# TF Serotransferrin, Macaca mulatta

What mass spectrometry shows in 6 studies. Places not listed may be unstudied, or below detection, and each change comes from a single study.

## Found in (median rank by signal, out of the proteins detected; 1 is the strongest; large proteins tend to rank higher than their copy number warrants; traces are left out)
- cerebrospinal fluid [no. 1 of 750 (1 study)]
- uterus [no. 40 of 4800 (1 study)]
- lung [no. 47 of 6200 (1 study)]
- carotid artery [no. 42 of 4500 (1 study)]
- seminal plasma [no. 32 of 1600 (1 study)]
- thymus [no. 100 of 6800 (1 study)]
- skin of back [no. 89 of 5300 (1 study)]
- liver [no. 97 of 4900 (1 study)]
- duodenum [no. 120 of 5900 (1 study)]
- ileocecum [no. 140 of 5300 (1 study)]
- spleen [no. 210 of 6400 (1 study)]
- ovary [no. 270 of 4400 (1 study)]
- femoral vein [no. 350 of 3300 (1 study)]
- facial skin [no. 530 of 3400 (1 study)]
- femoral artery [no. 600 of 3500 (1 study)]
- hippocampus [no. 890 of 5800 (1 study)]
- fallopian tube [no. 970 of 6400 (1 study)]
- thyroid gland [no. 870 of 5000 (1 study)]
- cecum [no. 1000 of 6500 (1 study)]
- dorsolateral prefrontal cortex [no. 420 of 1100 (1 study)]
- aortic arch [no. 1000 of 4800 (1 study)]
- entorhinal cortex [no. 550 of 1300 (1 study)]
- primary visual cortex [no. 550 of 1200 (1 study)]
- skeletal muscle [no. 880 of 2000 (1 study)]
- heart [no. 1100 of 3300 (1 study)]
- pancreas [no. 1500 of 5300 (1 study)]
- pituitary gland [no. 1800 of 7200 (1 study)]
- adrenal gland [no. 2200 of 7100 (1 study)]
- stomach [no. 2300 of 6600 (1 study)]
- kidney [no. 2300 of 5900 (1 study)]
- frontal pole [no. 2600 of 6000 (1 study)]

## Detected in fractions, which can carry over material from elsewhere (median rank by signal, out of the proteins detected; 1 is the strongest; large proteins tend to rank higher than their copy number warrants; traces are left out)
- amniotic fluid, depleted of abundant proteins [no. 2 of 1300 (1 study)]
- blood plasma, depleted of abundant proteins [no. 3 of 300 (1 study)]

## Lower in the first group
- albumin-depleted amniotic fluid from pregnant rhesus macaques; gestation day 110 vs day 85: 1.8× (n=7)
- albumin-depleted amniotic fluid from pregnant rhesus macaques; gestation day 135 vs day 85: 1.7× (n=7)
- ovary of female rhesus macaques; elderly (23-27 years) vs juvenile (3 years): 12× (n=4)